**Felis catus Alpha-2-macroglobulin (A2M)**

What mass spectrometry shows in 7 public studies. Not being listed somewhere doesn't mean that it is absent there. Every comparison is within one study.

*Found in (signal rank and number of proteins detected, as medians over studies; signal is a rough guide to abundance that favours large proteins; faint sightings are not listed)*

blood serum; #13 of 860 (2 studies, 3 to 23)
renal medulla; #23 of 2400 (1 study)
blood; #6 of 55 (1 study)
renal cortex; #66 of 2600 (1 study)
connective tissue; #220 of 1800 (1 study)
skeletal muscle; #1400 of 2100 (1 study)

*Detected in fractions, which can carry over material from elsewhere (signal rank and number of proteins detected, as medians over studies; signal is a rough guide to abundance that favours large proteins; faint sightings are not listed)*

blood plasma, extracellular vesicles; #16 of 120 (1 study)
kidney, amyloid fibril extract; #110 of 390 (1 study)